E3 ubiquitin-protein ligase BRE1A (Rnf20), Mus musculus [Q5DTM8]

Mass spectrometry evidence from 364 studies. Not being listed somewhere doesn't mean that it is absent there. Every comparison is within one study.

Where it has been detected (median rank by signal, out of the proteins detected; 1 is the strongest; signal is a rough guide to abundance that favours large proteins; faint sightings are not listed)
Th17 cells [no. 270 of 6000 (1 study)]
activated CD4+ T cells [no. 420 of 4600 (2 studies, 400 to 450)]
embryo head [no. 590 of 7400 (1 study)]
MIN6 cells [no. 680 of 8300 (1 study)]
E0771 cells [no. 630 of 6000 (1 study)]
Th2 cells [no. 890 of 7200 (2 studies, 440 to 1300)]
B16-F10 cells [no. 930 of 7400 (1 study)]
primary neurons [no. 1100 of 9200 (1 study)]
spermatocytes [no. 1000 of 7000 (1 study)]
cortical neurons (Mus musculus with West Nile virus) [no. 880 of 4800 (1 study)]
lymph node T cells [no. 1100 of 7000 (1 study)]
NSC-34 cells [no. 1000 of 6300 (1 study)]
adult worm (Schistosoma mansoni with Mus musculus) [no. 480 of 1300 (1 study)]
spinal cord macrophages [no. 1300 of 8400 (1 study)]
naive CD4+ T cells [no. 980 of 4200 (2 studies, 770 to 1200)]
activated splenocytes [no. 1100 of 5000 (1 study)]
posterior presomitic mesoderm [no. 1300 of 7400 (1 study)]
colon epithelial cells [no. 1300 of 6800 (3 studies, 900 to 2900)]
anterior presomitic mesoderm [no. 1500 of 7500 (1 study)]
blood progenitor cells [no. 1600 of 8300 (1 study)]
KPK cells [no. 1100 of 3700 (1 study)]
MH22a cells [no. 1400 of 6300 (1 study)]
somites [no. 1500 of 7500 (1 study)]
ML-1 cells [no. 1600 of 7000 (1 study)]
spleen B cells [no. 1500 of 5900 (2 studies, 1300 to 1600)]
KP-1 cells [no. 1200 of 3600 (1 study)]
T cells [no. 1500 of 6100 (3 studies, 1400 to 3300)]
colon epithelium (Mus musculus with Citrobacter rodentium) [no. 1700 of 6300 (1 study)]
activated B cells [no. 1900 of 7800 (2 studies, 1800 to 2000)]
neocortex [no. 1500 of 5100 (1 study)]
blood basophils [no. 1300 of 3700 (1 study)]
naive CD8+ T cells [no. 1500 of 4700 (2 studies, 1300 to 1800)]
round spermatids [no. 1900 of 7000 (1 study)]
reticulocytes [no. 1100 of 2500 (1 study)]
spinal cord neural stem cells [no. 1700 of 5400 (1 study)]
lung tumor [no. 1500 of 4400 (1 study)]
forebrain [no. 2000 of 7600 (1 study)]
cultured hippocampal neurons [no. 1600 of 4400 (1 study)]
mini-oocytes [no. 1800 of 6000 (1 study)]
bone marrow pro/pre-B cells [no. 1500 of 4200 (1 study)]
cortical GFP-negative cells [no. 1500 of 3900 (2 studies, 1100 to 1900)]
intestinal organoids [no. 1800 of 5300 (2 studies, 1500 to 2000)]
spermatogonia [no. 1900 of 5900 (2 studies, 1500 to 2300)]
B cells [no. 1900 of 6000 (3 studies, 1100 to 2100)]
MutuDC cells [no. 2000 of 6400 (1 study)]
CD4+ T cells [no. 2100 of 7100 (7 studies, 1300 to 2700)]
neural stem cells [no. 2000 of 6500 (2 studies, 1600 to 2300)]
hepatocytes [no. 2100 of 7600 (3 studies, 1700 to 4100)]
NIH-3T3 cells [no. 1900 of 6200 (4 studies, 1100 to 2500)]
forebrain excitatory neurons [no. 1700 of 4700 (1 study)]
cortical astrocytes [no. 2000 of 6500 (1 study)]
abscess interface (Mus musculus with Staphylococcus aureus) [no. 1200 of 2200 (1 study)]
cortical neurons [no. 1900 of 5500 (5 studies, 1100 to 3700)]
embryo [no. 1900 of 5400 (2 studies, 1200 to 2600)]
CD8+ T cells [no. 2100 of 6600 (13 studies, middle half 1300 to 2400)]
head [no. 2000 of 5800 (1 study)]
glomeruli [no. 2600 of 9700 (1 study)]
neuroblastoma tumor [no. 2400 of 8200 (2 studies, 2200 to 2600)]
iKras PDAC cells [no. 1900 of 5100 (1 study)]
bone marrow inflammatory monocytes [no. 2200 of 6700 (1 study)]
podocytes [no. 2300 of 7400 (1 study)]
blood myeloid cells [no. 2100 of 6000 (1 study)]
mast cells [no. 2200 of 6600 (1 study)]
kidney medullary cells [no. 1800 of 4200 (1 study)]
microglia [no. 2200 of 6300 (7 studies, 960 to 4100)]
diaphragm [no. 2100 of 6100 (1 study)]
liver sinusoidal endothelial cells [no. 2300 of 6500 (1 study)]
pancreas [no. 2000 of 5300 (2 studies, 1200 to 2800)]
ovary [no. 2300 of 6900 (2 studies, 1800 to 2900)]
N9 microglia [no. 2200 of 6300 (1 study)]
thymus [no. 2500 of 7800 (3 studies, 2300 to 2500)]
bone marrow neutrophils [no. 1800 of 3800 (2 studies, 1500 to 2000)]
hematopoietic progenitor cells [no. 2300 of 6600 (1 study)]
spleen [no. 2400 of 7000 (10 studies, middle half 1500 to 3300)]
pluripotent stem cells [no. 2400 of 7000 (1 study)]
hepatoma cells [no. 2700 of 8600 (1 study)]
pre-B cells [no. 1600 of 3000 (2 studies, 1500 to 1700)]
lung neutrophils [no. 1900 of 4200 (1 study)]
epididymal white adipose tissue [no. 2300 of 6100 (2 studies, 1700 to 2900)]
Ba/F3 cells [no. 2100 of 5300 (2 studies, 1900 to 2300)]
spleen T cells [no. 1700 of 3300 (1 study)]
embryonic cerebral cortex [no. 2300 of 6200 (2 studies, 1500 to 3100)]
cytotoxic T cells [no. 2400 of 6600 (5 studies, 1700 to 2600)]
cardiac endothelial cells [no. 1400 of 2100 (1 study)]
neural progenitor cells [no. 2000 of 4600 (2 studies, 1000 to 3000)]
morula [no. 1700 of 3300 (1 study)]
embryonic fibroblasts [no. 2400 of 6400 (17 studies, middle half 1500 to 3500)]
natural killer cells [no. 2000 of 4600 (2 studies, 1300 to 2800)]
preMegE bone marrow progenitors [no. 2000 of 4200 (1 study)]
preCFU-E bone marrow progenitors [no. 2000 of 4400 (1 study)]
T-cell blasts [no. 2000 of 4100 (1 study)]
Neuro-2a cells [no. 2600 of 7200 (2 studies, 1300 to 3900)]
midbrain [no. 2200 of 5100 (1 study)]
fetal liver HSPCs [no. 1900 of 3800 (1 study)]
B16 cells [no. 2300 of 5600 (1 study)]
Hoxb8-FL cells [no. 1600 of 2600 (1 study)]
peritoneal exudate cells [no. 2200 of 4700 (1 study)]
intestinal crypts [no. 1900 of 3800 (2 studies, 1500 to 2400)]
mIMCD-3 cells [no. 2200 of 5100 (2 studies, 2100 to 2300)]
RAW264.7 cells [no. 2300 of 5100 (4 studies, 1300 to 2800)]
brain [no. 2600 of 6600 (15 studies, middle half 2000 to 3600)]
neural retina [no. 2500 of 6200 (2 studies, 2200 to 2900)]
pancreatic epithelial cells [no. 2400 of 5400 (1 study)]
tail tendon [no. 1600 of 2300 (1 study)]
glomerular endothelial cells [no. 2100 of 4000 (1 study)]
LLC cells [no. 2400 of 5500 (1 study)]
marginal zone B cells [no. 2300 of 4900 (1 study)]
splenic marginal zone B cells [no. 2300 of 4900 (1 study)]
LM3 cells [no. 2500 of 5800 (1 study)]
intestine [no. 3000 of 7800 (2 studies, 1900 to 4000)]
IMG microglial cells [no. 2900 of 7700 (2 studies, 2700 to 3200)]
embryonic stem cells [no. 2400 of 5300 (20 studies, middle half 2100 to 3000)]
femur [no. 2700 of 6200 (1 study)]
fibroblasts [no. 2700 of 6400 (2 studies, 2500 to 2900)]
AML cells [no. 2600 of 5600 (1 study)]
C2C12 cells [no. 2700 of 6100 (2 studies)]
bone marrow [no. 3000 of 7600 (2 studies, 2900 to 3200)]
heart [no. 2400 of 4900 (5 studies, 1300 to 4100)]
Paneth cells (Mus musculus with Salmonella enterica) [no. 2400 of 4600 (1 study)]
paw skin [no. 2900 of 6900 (2 studies, 2600 to 3200)]
colon [no. 3400 of 9400 (2 studies, 3000 to 3900)]
kidney tubules [no. 2900 of 6600 (1 study)]
pelvis [no. 2800 of 6100 (1 study)]
AML12 cells [no. 2700 of 5800 (2 studies, 2400 to 3100)]
Paneth cells [no. 2400 of 4600 (1 study)]
CGR8 cells [no. 2800 of 6000 (1 study)]
Hoxb8 progenitor cells [no. 2500 of 4800 (1 study)]
full-grown oocytes [no. 2300 of 4200 (1 study)]
glomerulus [no. 2900 of 6300 (3 studies, 2500 to 3300)]
lineage-negative bone marrow cells [no. 2300 of 4000 (1 study)]
Hepa 1-6 cells [no. 3200 of 7800 (1 study)]
testis [no. 3100 of 7200 (5 studies, 1800 to 3500)]
forearm bone [no. 2900 of 6400 (1 study)]
kidney [no. 2800 of 5900 (11 studies, middle half 2400 to 3600)]
inhibitory forebrain neurons [no. 2300 of 3800 (1 study)]
thalamus [no. 3500 of 8800 (1 study)]
dentate gyrus granule cell layer [no. 2300 of 3700 (1 study)]
hippocampus [no. 3000 of 6600 (6 studies, 2000 to 4000)]
lung fibroblasts [no. 3100 of 7100 (1 study)]
pancreatic islets [no. 3200 of 7200 (4 studies, 2500 to 3400)]
kidney glomerulus [no. 3500 of 8800 (1 study)]
immortalized bone marrow-derived macrophages [no. 2700 of 5100 (3 studies, 1600 to 3100)]
leukemia stem cells [no. 2900 of 6100 (2 studies, 2500 to 3400)]
retina [no. 2600 of 4800 (7 studies, 1400 to 3600)]
lung [no. 3100 of 6600 (11 studies, middle half 2400 to 4400)]
blastocyst [no. 2500 of 4400 (3 studies, 2200 to 4000)]
muscle stem cells [no. 2900 of 5900 (2 studies)]
J774A.1 cells [no. 3000 of 5900 (1 study)]
primary myoblasts [no. 2500 of 4100 (1 study)]
peritoneal mast cells [no. 2600 of 4700 (1 study)]
CLU177 cells [no. 2500 of 4100 (1 study)]
spinal cord stem cell cultures [no. 2700 of 4900 (1 study)]
striatum [no. 3300 of 7200 (4 studies, 2300 to 4500)]
liver [no. 3200 of 6200 (30 studies, middle half 2300 to 4100)]
bone marrow-derived macrophages [no. 3200 of 6300 (5 studies, 860 to 3900)]
pancreatic cancer cells [no. 3400 of 7100 (1 study)]
mesangial cells [no. 2400 of 3500 (1 study)]
bEnd.3 cells [no. 3000 of 5300 (2 studies, 2500 to 3500)]
MII oocytes [no. 3000 of 5200 (2 studies, 2300 to 3600)]
liver endothelial cells [no. 2600 of 4100 (1 study)]
pancreatic cancer organoids [no. 3000 of 5100 (1 study)]
induced regulatory T cells [no. 2600 of 3800 (1 study)]
brown adipose tissue [no. 2800 of 4600 (3 studies, 1600 to 5500)]
BMA3.1A7 cells [no. 3100 of 5500 (1 study)]
gastric epithelial cells [no. 2800 of 4400 (1 study)]
BV-2 cells [no. 3300 of 6200 (3 studies, 3100 to 4200)]
cerebellum [no. 3400 of 6300 (6 studies, 2300 to 4400)]
Pfa1 cells [no. 2700 of 4100 (1 study)]
peritoneal macrophages [no. 3600 of 6800 (1 study)]
astrocytes [no. 3600 of 6800 (2 studies, 3000 to 4100)]
small cell lung cancer cells [no. 3300 of 5700 (1 study)]
GT1-7 cells [no. 2800 of 4200 (1 study)]
large intestine [no. 3700 of 7300 (1 study)]
small intestine [no. 3400 of 6000 (2 studies, 3000 to 3800)]
distal colon [no. 3400 of 6000 (1 study)]
splenic red pulp macrophages [no. 3600 of 6400 (1 study)]
Hoxb8-derived macrophages [no. 3200 of 5100 (2 studies, 3000 to 3400)]
aorta [no. 3100 of 4800 (1 study)]
lung adenocarcinoma cells [no. 3300 of 5500 (1 study)]
cerebral cortex [no. 3700 of 6700 (6 studies, 1600 to 4400)]
preosteoclasts [no. 3400 of 5600 (1 study)]
ileum [no. 3500 of 6100 (1 study)]
proximal colon [no. 3500 of 5900 (1 study)]
prefrontal cortex [no. 3600 of 6300 (2 studies, 3200 to 4000)]
intestinal epithelial cells [no. 4000 of 7300 (1 study)]
tenocytes [no. 3700 of 6200 (1 study)]
gastruloids [no. 3300 of 5000 (1 study)]
stomach [no. 4100 of 7700 (3 studies, 2000 to 5200)]
γδT17 cells [no. 3700 of 6100 (1 study)]
skeletal muscle [no. 4200 of 7500 (2 studies, 2700 to 5700)]
cardiac outflow tract [no. 4000 of 6200 (1 study)]
thoracic aorta [no. 4600 of 7900 (1 study)]
cultured microglia [no. 4400 of 7000 (1 study)]
gonadal white adipocytes [no. 4900 of 7600 (1 study)]
brain endothelial cells [no. 4700 of 7200 (1 study)]
spinal cord [no. 4700 of 6900 (1 study)]
hippocampal neurons [no. 5100 of 8000 (1 study)]
visceral adipose tissue [no. 5700 of 8700 (1 study)]
subcutaneous adipose tissue [no. 5800 of 8700 (1 study)]

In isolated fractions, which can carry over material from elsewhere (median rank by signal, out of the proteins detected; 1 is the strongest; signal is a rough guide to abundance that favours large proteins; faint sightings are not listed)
lung, extracellular vesicles [no. 150 of 3600 (1 study)]
embryonic fibroblasts, chromatin gradient fraction 4 [no. 480 of 1900 (1 study)]
early differentiated embryonic stem cells, chromatin [no. 760 of 4200 (1 study)]
iKras PDAC cells, OOPS organic phase [no. 750 of 2800 (1 study)]
inferior colliculus, synaptosome-enriched P2 fraction [no. 990 of 4700 (1 study)]
embryonic stem cells, chromatin [no. 880 of 3400 (4 studies, 640 to 1500)]
embryonic stem cells, nucleus [no. 1100 of 4900 (2 studies, 610 to 1500)]
epiblast stem cells, chromatin [no. 970 of 4000 (1 study)]
embryonic stem cells, nuclear extract [no. 1000 of 3800 (1 study)]
bone marrow, membranes [no. 1600 of 8900 (1 study)]
C2C12 cells, nucleus [no. 1600 of 5800 (1 study)]
pluripotent stem cells, chromatin [no. 1700 of 5600 (1 study)]
bone marrow, cytoplasm [no. 2200 of 7300 (1 study)]

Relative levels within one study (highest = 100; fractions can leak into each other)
microglia 100, BV-2 cells 21, cultured microglia 14
paw skin 100, dorsal root ganglion 49, dorsal spinal cord 30, sciatic nerve 27

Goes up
LPS + IL-4 stimulation vs naive, in primary B cells from mouse lymph nodes, activated in culture: 1.5-fold (n=3)
activated vs naive, in primary B cells from mouse lymph nodes: 1.9-fold (n=3)
blastocyst vs full-grown oocyte, in blastocysts from C57BL/6J female x PWK/PhJ male mice, cultured in vitro from 8-cell embryos vs full-grown oocytes of C57BL/6J female mice: quantified only in Blastocyst (n=2)
Pam3CSK4 (100 ng/mL, 6 h) vs untreated, in immortalized bone-marrow-derived macrophages from mice: 1.8-fold (n=3)
transfected Kdo2-lipid A (1 ng/mL, 24 h) vs untreated, in immortalized bone-marrow-derived macrophages from mice: 1.6-fold (n=3)
Pam3CSK4 priming then transfected Kdo2-lipid A vs untreated, in immortalized bone-marrow-derived macrophages from mice: 1.7-fold (n=3)
Pam3CSK4 priming then transfected lipid IVa vs untreated, in immortalized bone-marrow-derived macrophages from mice: 2-fold (n=3)
LPS (24 h) vs untreated, in MARCKS knockout cells, in immortalized mouse macrophages with CRISPR MARCKS knockout: 2-fold (n=3)
4F mini-oocytes (day 21) vs in vivo fully grown oocytes, in oocyte-like cells (mini-oocytes) induced in culture from mouse embryonic stem cells vs fully grown oocytes collected from ovaries of mice: 2.2-fold (n=3)
8F mini-oocytes (day 21) vs in vivo fully grown oocytes, in oocyte-like cells (mini-oocytes) induced in culture from mouse embryonic stem cells vs fully grown oocytes collected from ovaries of mice: 2-fold (n=3)
24 h activation with anti-CD3/CD28 vs resting, young mice, in naive CD4+ T cells purified from spleens of mice: 4.2-fold (n=3)
postnatal day 15 vs day 10, in oocytes isolated from mouse ovaries: 2.9-fold (n=6)
Mov10l1 conditional knockout vs littermate control, in testes of adult mice: 1.8-fold (n=5)

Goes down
4 weeks vs 1 week of age, in kidney of C57BL/6J mice: 1.8-fold (n=10)
late 1-cell embryo vs MII oocyte, in mouse oocytes and preimplantation embryos: 1.5-fold (n=3)
IgE, IL-4 and IL-33 vs untreated, in cultured primary mouse mast cells: 1.7-fold (n=4)
Cln3Δex7/8 homozygous vs control, at 12 months of age, in acutely isolated (CD11b MACS) microglia from mice: 1.6-fold (n=4)
postnatal day 10 vs day 5, in oocytes isolated from mouse ovaries: 2.1-fold (n=6)
beta-cell Vps41 knockout vs floxed control, in pancreatic islets of female mice: 1.8-fold (n=3)
zygotene vs leptotene spermatocytes, in sorted male germ cells from mouse testis: 1.5-fold (n=3)
early pachytene vs zygotene spermatocytes, in sorted male germ cells from mouse testis: 1.5-fold (n=3)

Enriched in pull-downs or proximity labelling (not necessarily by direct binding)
HA-IKZF1 wild-type pull-down vs control cells pull-down, in anti-HA pull-downs from mouse B3 pre-B cells: 42-fold (n=3)
anti-GR pull-down vs IgG pull-down, in wild-type cells, in anti-GR ChIP pull-downs from mouse embryonic fibroblasts: quantified only in wild-type GR (n=3)
Xist ΔB+C ChIRP (doxycycline) vs no-doxycycline full-length control, in Xist ChIRP pull-downs from differentiated male mouse embryonic stem cells carrying inducible Xist (day 3 of differentiation): quantified only in Xist ΔB+C DOX (n=3)

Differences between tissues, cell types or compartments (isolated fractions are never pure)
GFP-positive interneurons vs GFP-negative cells, both sham, in Mus musculus: 1.7-fold lower (n=6)
dorsal spinal cord vs dorsal root ganglia, in Mus musculus: 1.6-fold lower (n=6)
villi vs crypts, both pair-fed, in Mus musculus: 1.7-fold lower (n=7)
liver vs brain, in Mus musculus: 1.3-fold higher (n=2)
lung vs liver, ZT7, in Mus musculus nuclear extract: 2-fold lower (n=3)
podocytes vs endothelial cells, in Mus musculus: 1.8-fold lower (n=5)
outer nuclear layer vs photoreceptor segments, in control mice, in Mus musculus: 7.3-fold higher (n=6)

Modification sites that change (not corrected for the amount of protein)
S136 phosphorylation (Q5DTM8): 450 mOsm/l medium vs 350 mOsm/l control, both at 37 °C, in quiescent primary lung fibroblasts from mice, grown to confluence in culture: 1.4-fold lower (n=2)
S138 phosphorylation (Q5DTM8): EPO vs untreated, wild-type JAK2, in mouse Ba/F3 pro-B cells expressing JAK2: 1.5-fold lower (n=4)
S138 phosphorylation (Q5DTM8): ruxolitinib and EPO vs EPO alone, wild-type JAK2, in mouse Ba/F3 pro-B cells expressing JAK2: 1.8-fold higher (n=4)
S138 phosphorylation (Q5DTM8): HBSS starvation (1 h) vs fed DMEM, in ULK1-re-expressing cells, in ULK1/ULK2 double knockout mouse embryonic fibroblasts: 1.7-fold higher (n=5)
S138 phosphorylation (UID47866): 1 Gy X-rays vs unirradiated, 5 min after irradiation, in mouse IB10 embryonic stem cells: 1.6-fold higher (n=6)
S138 phosphorylation (UID47866): 0.1 Gy X-rays vs unirradiated, 24 h after irradiation, in mouse IB10 embryonic stem cells: 1.7-fold higher (n=6)
S138 phosphorylation (UID47866): 1 Gy X-rays vs unirradiated, 4 h after irradiation, in Xrcc5 (Ku80) knockout cells, in Xrcc5 (Ku80) knockout mouse IB10 embryonic stem cells: 2.3-fold lower (n=4)
S138 phosphorylation (Q5DTM8): day 3 vs day 1 after plating, Erk1 R84H, in mouse NIH3T3 cell clones stably expressing human Erk1: 1.8-fold higher (n=3)
S138 phosphorylation (Q5DTM8): Fgfr2 lacking exon 18 fused to Bicc1 vs full-length Fgfr2 fused to Bicc1, in mouse NMuMG mammary epithelial cells stably expressing the indicated construct: 2-fold lower (n=3)
S525 phosphorylation (Q5DTM8): 30 min of epiblast-like cell induction vs untreated, in mouse embryonic stem cells (E14TG2a) differentiated towards epiblast-like cells: 5-fold higher (n=4)
S525 phosphorylation (Q5DTM8): 1 h of epiblast-like cell induction vs untreated, in mouse embryonic stem cells (E14TG2a) differentiated towards epiblast-like cells: 4.7-fold higher (n=4)
S553 phosphorylation (Q5DTM8): ruxolitinib and EPO vs EPO alone, wild-type JAK2, in mouse Ba/F3 pro-B cells expressing JAK2: 1.7-fold higher (n=4)
S553 phosphorylation (Q5DTM8): Ybx1 shRNA knockdown vs non-targeting shRNA, in mouse Ba/F3 pro-B cells expressing JAK2 V617F: 2.4-fold lower (n=4)